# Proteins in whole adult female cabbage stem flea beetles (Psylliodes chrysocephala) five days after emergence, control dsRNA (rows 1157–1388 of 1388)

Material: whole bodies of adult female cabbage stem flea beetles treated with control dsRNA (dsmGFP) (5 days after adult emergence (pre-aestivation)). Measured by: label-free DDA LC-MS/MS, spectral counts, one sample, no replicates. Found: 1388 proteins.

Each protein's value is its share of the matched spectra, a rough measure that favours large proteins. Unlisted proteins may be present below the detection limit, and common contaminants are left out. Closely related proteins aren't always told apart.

| gene | protein | amount (%) |
| --- | --- | --- |
| PSYICH_LOCUS2305 | TOG domain-containing protein | 0.018 |
| PSYICH_LOCUS12986 | Peptidase S1 domain-containing protein | 0.018 |
| PSYICH_LOCUS3746 | Zinc carboxypeptidase A 1 | 0.018 |
| PSYICH_LOCUS7431 | Uncharacterized protein | 0.018 |
| PSYICH_LOCUS10808 | Uncharacterized protein | 0.018 |
| PSYICH_LOCUS605 | Mitochondrial import receptor subunit TOM70 | 0.018 |
| PSYICH_LOCUS5670 | Phosphomannomutase | 0.018 |
| PSYICH_LOCUS11649 | MYND-type domain-containing protein | 0.018 |
| PSYICH_LOCUS14091 | peptidylamidoglycolate lyase | 0.018 |
| PSYICH_LOCUS417 | Ubiquitin carboxyl-terminal hydrolase 47 | 0.018 |
| PSYICH_LOCUS217 | Uncharacterized protein | 0.018 |
| PSYICH_LOCUS15006 | Cellulase | 0.018 |
| PSYICH_LOCUS5117 | Myosin motor domain-containing protein | 0.018 |
| PSYICH_LOCUS8287 | ADP-ribosylation factor | 0.018 |
| PSYICH_LOCUS7372 | DnaJ homolog l(2)tid, mitochondrial | 0.018 |
| PSYICH_LOCUS6735 | Ubiquitin conjugation factor E4 A | 0.018 |
| PSYICH_LOCUS1040 | Ribosomal protein eL8/eL30/eS12/Gadd45 domain-containing protein | 0.018 |
| PSYICH_LOCUS1963 | Chitin-binding type-2 domain-containing protein | 0.018 |
| PSYICH_LOCUS1050 | E2 ubiquitin-conjugating enzyme | 0.018 |
| PSYICH_LOCUS5566 | RCC1-like domain-containing protein | 0.018 |
| PSYICH_LOCUS5521 | Myrosinase 1-like | 0.018 |
| PSYICH_LOCUS12011 | DNA helicase | 0.018 |
| PSYICH_LOCUS15463 | Uncharacterized protein | 0.018 |
| PSYICH_LOCUS7770 | Dihydroorotate dehydrogenase (quinone), mitochondrial | 0.018 |
| PSYICH_LOCUS2227 | Transmembrane protein 53 | 0.018 |
| PSYICH_LOCUS1320 | Beta-glucosidase | 0.018 |
| PSYICH_LOCUS1651 | Protein Malvolio | 0.018 |
| PSYICH_LOCUS10455 | Citramalyl-CoA lyase, mitochondrial | 0.018 |
| PSYICH_LOCUS14509 | ACB domain-containing protein | 0.018 |
| PSYICH_LOCUS1578 | UBX domain-containing protein 1 | 0.018 |
| PSYICH_LOCUS1922 | Aldose 1-epimerase | 0.018 |
| PSYICH_LOCUS3261 | GOLD domain-containing protein | 0.018 |
| PSYICH_LOCUS9084 | Histone-lysine N-methyltransferase | 0.018 |
| PSYICH_LOCUS7369 | Triadin | 0.018 |
| PSYICH_LOCUS13854 | Carboxypeptidase Q | 0.018 |
| PSYICH_LOCUS9051 | Uncharacterized protein | 0.018 |
| PSYICH_LOCUS4717 | Glucosamine-6-phosphate isomerase | 0.018 |
| PSYICH_LOCUS9490 | Small ribosomal subunit protein mS23 | 0.018 |
| PSYICH_LOCUS13482 | Large ribosomal subunit protein uL23m | 0.018 |
| PSYICH_LOCUS5490 | Uncharacterized protein | 0.018 |
| PSYICH_LOCUS10644 | Translocon-associated protein subunit alpha | 0.018 |
| PSYICH_LOCUS1808 | Arf-GAP domain-containing protein | 0.018 |
| PSYICH_LOCUS929 | Lipocalin/cytosolic fatty-acid binding domain-containing protein | 0.018 |
| PSYICH_LOCUS1738 | GH18 domain-containing protein | 0.018 |
| PSYICH_LOCUS8683 | Farnesol dehydrogenase-like | 0.018 |
| PSYICH_LOCUS11509 | Reverse transcriptase domain-containing protein | 0.018 |
| PSYICH_LOCUS9206 | Small nuclear ribonucleoprotein-associated protein | 0.018 |
| PSYICH_LOCUS1777 | Glucose-methanol-choline oxidoreductase N-terminal domain-containing protein | 0.018 |
| PSYICH_LOCUS3794 | Interferon-related developmental regulator 1 | 0.018 |
| PSYICH_LOCUS10427 | Uncharacterized protein | 0.018 |
| PSYICH_LOCUS4432 | Uncharacterized protein | 0.018 |
| PSYICH_LOCUS7246 | 5'-nucleotidase | 0.018 |
| PSYICH_LOCUS12635 | CRAL-TRIO domain-containing protein | 0.018 |
| PSYICH_LOCUS12216 | Small nuclear ribonucleoprotein Sm D3 | 0.018 |
| PSYICH_LOCUS15186 | Cytochrome P450 | 0.018 |
| PSYICH_LOCUS12524 | AIMP2 thioredoxin-like domain-containing protein | 0.018 |
| PSYICH_LOCUS7829 | CHK kinase-like domain-containing protein | 0.018 |
| PSYICH_LOCUS14504 | E3 ubiquitin-protein ligase | 0.018 |
| PSYICH_LOCUS3577 | Uncharacterized protein | 0.018 |
| PSYICH_LOCUS3412 | Uncharacterized protein | 0.018 |
| PSYICH_LOCUS5994 | 26S proteasome non-ATPase regulatory subunit 7 | 0.018 |
| PSYICH_LOCUS9454 | Large ribosomal subunit protein eL33 | 0.018 |
| PSYICH_LOCUS3871 | ATP-binding cassette sub-family B member 10, mitochondrial | 0.018 |
| PSYICH_LOCUS8897 | Prefoldin subunit 1 | 0.018 |
| PSYICH_LOCUS8708 | RNA helicase | 0.018 |
| PSYICH_LOCUS576 | Uncharacterized protein | 0.018 |
| PSYICH_LOCUS5782 | Uncharacterized protein | 0.018 |
| PSYICH_LOCUS10474 | Transketolase-like pyrimidine-binding domain-containing protein | 0.018 |
| PSYICH_LOCUS3372 | CHK kinase-like domain-containing protein | 0.018 |
| PSYICH_LOCUS2944 | Ribosome-recycling factor, mitochondrial | 0.018 |
| PSYICH_LOCUS15614 | Chitin-binding type-2 domain-containing protein | 0.018 |
| PSYICH_LOCUS2351 | Glutathione peroxidase | 0.018 |
| PSYICH_LOCUS716 | G protein-coupled receptor kinase | 0.018 |
| PSYICH_LOCUS10097 | Juvenile hormone acid methyltransferase | 0.018 |
| PSYICH_LOCUS11067 | UBX domain-containing protein 4 | 0.018 |
| PSYICH_LOCUS1488 | Protein BCCIP homolog | 0.018 |
| PSYICH_LOCUS8295 | Glucose-methanol-choline oxidoreductase N-terminal domain-containing protein | 0.018 |
| PSYICH_LOCUS6880 | deoxyhypusine synthase | 0.018 |
| PSYICH_LOCUS7702 | Protein sleepless | 0.018 |
| PSYICH_LOCUS6425 | 5'-nucleotidase | 0.018 |
| PSYICH_LOCUS10294 | Large ribosomal subunit protein eL34 | 0.018 |
| PSYICH_LOCUS10698 | TGS domain-containing protein | 0.018 |
| PSYICH_LOCUS8424 | CRAL-TRIO domain-containing protein | 0.018 |
| PSYICH_LOCUS733 | Splicing factor 3A subunit 1 | 0.018 |
| PSYICH_LOCUS8567 | Thioredoxin domain-containing protein | 0.018 |
| PSYICH_LOCUS11189 | Phosphatidylinositol-3-phosphatase SAC1 | 0.018 |
| PSYICH_LOCUS4001 | S-methyl-5'-thioadenosine phosphorylase | 0.018 |
| PSYICH_LOCUS332 | Uncharacterized protein | 0.018 |
| PSYICH_LOCUS3773 | Methylcrotonoyl-CoA carboxylase subunit alpha, mitochondrial | 0.018 |
| PSYICH_LOCUS6473 | Calcyclin-binding protein | 0.018 |
| PSYICH_LOCUS9145 | CLIC N-terminal domain-containing protein | 0.018 |
| PSYICH_LOCUS938 | Uncharacterized protein | 0.018 |
| PSYICH_LOCUS7946 | Glucose-6-phosphate 1-dehydrogenase | 0.018 |
| PSYICH_LOCUS6434 | Large proline-rich protein BAG6 | 0.018 |
| PSYICH_LOCUS963 | UDP-glucuronosyltransferase | 0.018 |
| PSYICH_LOCUS12993 | Protein CutA homolog | 0.018 |
| PSYICH_LOCUS8379 | UBX domain-containing protein | 0.018 |
| PSYICH_LOCUS5190 | Uncharacterized protein | 0.018 |
| PSYICH_LOCUS6052 | C-type lectin domain-containing protein | 0.018 |
| PSYICH_LOCUS627 | S-phase kinase-associated protein 1 | 0.018 |
| PSYICH_LOCUS8273 | Proteasome subunit beta | 0.018 |
| PSYICH_LOCUS13766 | FK506-binding protein | 0.018 |
| PSYICH_LOCUS9728 | Serine/threonine-protein phosphatase | 0.018 |
| PSYICH_LOCUS10360 | Uncharacterized protein | 0.018 |
| PSYICH_LOCUS10926 | PPM-type phosphatase domain-containing protein | 0.018 |
| PSYICH_LOCUS11277 | Uncharacterized protein | 0.018 |
| PSYICH_LOCUS14479 | Ig-like domain-containing protein | 0.018 |
| PSYICH_LOCUS2735 | Armadillo repeat-containing protein gudu | 0.018 |
| PSYICH_LOCUS5921 | Uncharacterized protein | 0.018 |
| PSYICH_LOCUS2778 | Microtubule-actin cross-linking factor 1 | 0.018 |
| PSYICH_LOCUS2671 | Uncharacterized protein | 0.018 |
| PSYICH_LOCUS8846 | Glutathione S-transferase | 0.018 |
| PSYICH_LOCUS9505 | Hcy-binding domain-containing protein | 0.018 |
| coq6 | Ubiquinone biosynthesis monooxygenase COQ6, mitochondrial | 0.018 |
| PSYICH_LOCUS12463 | UBC core domain-containing protein | 0.018 |
| PSYICH_LOCUS15069 | Dihydrolipoamide acetyltransferase component of pyruvate dehydrogenase complex | 0.018 |
| PSYICH_LOCUS7033 | NADP-dependent oxidoreductase domain-containing protein | 0.018 |
| PSYICH_LOCUS14746 | Cartilage oligomeric matrix protein | 0.018 |
| PSYICH_LOCUS11045 | Serine/threonine-protein phosphatase 5 | 0.018 |
| PSYICH_LOCUS14317 | Uncharacterized protein | 0.018 |
| PSYICH_LOCUS3827 | Alpha-galactosidase | 0.018 |
| PSYICH_LOCUS14559 | ethanolamine kinase | 0.018 |
| PSYICH_LOCUS5281 | Lysosomal Pro-X carboxypeptidase | 0.018 |
| PSYICH_LOCUS5492 | Uncharacterized protein | 0.018 |
| PSYICH_LOCUS9527 | Collagen IV NC1 domain-containing protein | 0.018 |
| PSYICH_LOCUS8255 | Ubiquitin fusion degradation protein 1 homolog | 0.018 |
| PSYICH_LOCUS13007 | DRBM domain-containing protein | 0.018 |
| PSYICH_LOCUS2828 | Signal peptidase complex catalytic subunit SEC11 | 0.018 |
| PSYICH_LOCUS7034 | 28S ribosomal protein S30, mitochondrial | 0.018 |
| PSYICH_LOCUS15407 | Dihydropteridine reductase | 0.018 |
| PSYICH_LOCUS640 | Uncharacterized protein | 0.018 |
| PSYICH_LOCUS11995 | Charged multivesicular body protein 4b | 0.018 |
| PSYICH_LOCUS12801 | Uncharacterized protein | 0.018 |
| PSYICH_LOCUS10733 | Serpin domain-containing protein | 0.018 |
| PSYICH_LOCUS8269 | Protein unc-45 homolog B | 0.018 |
| PSYICH_LOCUS2986 | cAMP-dependent protein kinase | 0.018 |
| PSYICH_LOCUS4505 | RRM domain-containing protein | 0.018 |
| PSYICH_LOCUS13351 | C-type lectin domain-containing protein | 0.018 |
| PSYICH_LOCUS4427 | HECT-type E3 ubiquitin transferase | 0.018 |
| PSYICH_LOCUS4333 | Ubiquitin-like domain-containing protein | 0.018 |
| PSYICH_LOCUS177 | L-2-hydroxyglutarate dehydrogenase, mitochondrial | 0.018 |
| PSYICH_LOCUS2638 | Thaumatin-like protein | 0.018 |
| PSYICH_LOCUS13160 | RCC1-like domain-containing protein | 0.018 |
| PSYICH_LOCUS3155 | THIF-type NAD/FAD binding fold domain-containing protein | 0.018 |
| PSYICH_LOCUS5757 | long-chain-fatty-acid--CoA ligase | 0.018 |
| PSYICH_LOCUS2350 | K Homology domain-containing protein | 0.018 |
| PSYICH_LOCUS5858 | Phospholipid/glycerol acyltransferase domain-containing protein | 0.018 |
| PSYICH_LOCUS12262 | Tubulin polymerization-promoting protein homolog | 0.018 |
| PSYICH_LOCUS2369 | Large ribosomal subunit protein eL24 | 0.018 |
| PSYICH_LOCUS1513 | Corrinoid adenosyltransferase MMAB | 0.018 |
| PSYICH_LOCUS3032 | Alpha-methylacyl-CoA racemase | 0.018 |
| PSYICH_LOCUS9576 | Reelin domain-containing protein | 0.018 |
| PSYICH_LOCUS12468 | Rhodanese domain-containing protein | 0.018 |
| PSYICH_LOCUS15502 | Uncharacterized protein | 0.018 |
| PSYICH_LOCUS13464 | Eukaryotic translation initiation factor 3 subunit J | 0.018 |
| PSYICH_LOCUS11176 | Large ribosomal subunit protein P1 | 0.018 |
| PSYICH_LOCUS6002 | Protein Mo25 | 0.018 |
| PSYICH_LOCUS11364 | Innexin | 0.018 |
| PSYICH_LOCUS14966 | Inositol oxygenase | 0.018 |
| PSYICH_LOCUS12192 | Uncharacterized protein | 0.018 |
| PSYICH_LOCUS8652 | Inositol-1-monophosphatase | 0.018 |
| PSYICH_LOCUS70 | Sushi domain-containing protein | 0.018 |
| PSYICH_LOCUS3248 | protein-serine/threonine phosphatase | 0.018 |
| PSYICH_LOCUS541 | E2 ubiquitin-conjugating enzyme | 0.018 |
| PSYICH_LOCUS3989 | Eukaryotic translation initiation factor 5 | 0.018 |
| PSYICH_LOCUS14905 | Cysteine--tRNA ligase, cytoplasmic | 0.018 |
| PSYICH_LOCUS13748 | Plancitoxin-1 | 0.018 |
| PSYICH_LOCUS3496 | Myosin motor domain-containing protein | 0.018 |
| PSYICH_LOCUS609 | NIPSNAP domain-containing protein | 0.018 |
| PSYICH_LOCUS8552 | E2 ubiquitin-conjugating enzyme | 0.018 |
| PSYICH_LOCUS12552 | 60S ribosomal protein L36 | 0.018 |
| PSYICH_LOCUS14638 | RRM domain-containing protein | 0.018 |
| PSYICH_LOCUS13685 | Endoplasmic reticulum transmembrane protein | 0.018 |
| PSYICH_LOCUS6646 | ribose-5-phosphate isomerase | 0.018 |
| PSYICH_LOCUS5745 | Heterochromatin protein 1 | 0.018 |
| PSYICH_LOCUS4336 | Mitochondrial import inner membrane translocase subunit TIM50 | 0.018 |
| PSYICH_LOCUS2187 | Uncharacterized protein | 0.018 |
| PSYICH_LOCUS658 | Sidoreflexin | 0.018 |
| inx | Innexin | 0.018 |
| PSYICH_LOCUS10074 | Fatty acyl-CoA reductase | 0.018 |
| PSYICH_LOCUS7703 | Selenoprotein F | 0.018 |
| PSYICH_LOCUS14875 | Pyridoxal phosphate homeostasis protein | 0.018 |
| PSYICH_LOCUS10966 | Nuclear pore protein | 0.018 |
| PSYICH_LOCUS4673 | Casein kinase II subunit alpha | 0.018 |
| PSYICH_LOCUS5122 | Uncharacterized protein | 0.018 |
| PSYICH_LOCUS14347 | Ras-like protein 2 | 0.018 |
| PSYICH_LOCUS8639 | SAP domain-containing protein | 0.018 |
| PSYICH_LOCUS1452 | Very long-chain fatty acid transport protein | 0.018 |
| PSYICH_LOCUS13901 | NADH dehydrogenase [ubiquinone] 1 beta subcomplex subunit 9 | 0.018 |
| PSYICH_LOCUS10257 | Cyclin-dependent kinase 10 | 0.018 |
| PSYICH_LOCUS13315 | ABC1 atypical kinase-like domain-containing protein | 0.018 |
| PSYICH_LOCUS10647 | CRAL-TRIO domain-containing protein | 0.018 |
| PSYICH_LOCUS4339 | Uncharacterized protein | 0.018 |
| PSYICH_LOCUS3538 | Uncharacterized protein | 0.018 |
| PSYICH_LOCUS5317 | lactoylglutathione lyase | 0.018 |
| PSYICH_LOCUS10120 | Low molecular weight phosphotyrosine protein phosphatase | 0.018 |
| PSYICH_LOCUS1204 | HIT domain-containing protein | 0.018 |
| PSYICH_LOCUS384 | Mitochondrial import inner membrane translocase subunit TIM44 | 0.018 |
| PSYICH_LOCUS6990 | Cytosol aminopeptidase | 0.018 |
| PSYICH_LOCUS8961 | Phenoloxidase-activating factor 2 | 0.018 |
| PSYICH_LOCUS9903 | Carboxylic ester hydrolase | 0.018 |
| PSYICH_LOCUS4514 | DE-cadherin | 0.018 |
| PSYICH_LOCUS12715 | NAD-dependent protein deacetylase | 0.018 |
| PSYICH_LOCUS3055 | Thioredoxin domain-containing protein | 0.018 |
| PSYICH_LOCUS6277 | Presequence protease, mitochondrial | 0.018 |
| PSYICH_LOCUS3389 | NADH dehydrogenase [ubiquinone] 1 alpha subcomplex subunit 8 | 0.018 |
| PSYICH_LOCUS12632 | Uncharacterized protein | 0.018 |
| PSYICH_LOCUS1038 | Eukaryotic translation initiation factor 3 subunit G | 0.018 |
| PSYICH_LOCUS11593 | Glucosidase II subunit alpha | 0.018 |
| PSYICH_LOCUS6925 | Uncharacterized protein | 0.018 |
| PSYICH_LOCUS4481 | Uncharacterized protein | 0.018 |
| PSYICH_LOCUS5265 | glutathione transferase | 0.018 |
| PSYICH_LOCUS3086 | MADF domain-containing protein | 0.018 |
| PSYICH_LOCUS13291 | Zinc finger CHCC-type domain-containing protein | 0.018 |
| PSYICH_LOCUS8193 | E3 ubiquitin-protein ligase | 0.018 |
| PSYICH_LOCUS999 | MoaB/Mog domain-containing protein | 0.018 |
| PSYICH_LOCUS11817 | Rhodanese domain-containing protein | 0.018 |
| PSYICH_LOCUS3388 | Neurexin-4 | 0.018 |
| PSYICH_LOCUS8613 | 4-coumarate--CoA ligase | 0.018 |
| PSYICH_LOCUS6278 | RNA helicase | 0.018 |
| PSYICH_LOCUS14535 | peptidylprolyl isomerase | 0.018 |
| PSYICH_LOCUS15188 | Calponin-homology (CH) domain-containing protein | 0.018 |
| PSYICH_LOCUS14593 | Cleavage and polyadenylation specificity factor subunit 5 | 0.018 |
| PSYICH_LOCUS11901 | Transcriptional activator protein Pur-alpha | 0.018 |
| PSYICH_LOCUS9537 | Signal transducer and activator of transcription | 0.018 |
| PSYICH_LOCUS6184 | Eukaryotic translation initiation factor eIF1 | 0.018 |
| PSYICH_LOCUS4033 | GB1/RHD3-type G domain-containing protein | 0.018 |
| PSYICH_LOCUS11121 | Uncharacterized protein | 0.018 |
| PSYICH_LOCUS9419 | Secernin-2 | 0.018 |
| PSYICH_LOCUS1583 | Thioredoxin domain-containing protein | 0.018 |
| PSYICH_LOCUS10831 | (3R)-3-hydroxyacyl-CoA dehydrogenase | 0.018 |
| PSYICH_LOCUS13101 | Nitroreductase domain-containing protein | 0.018 |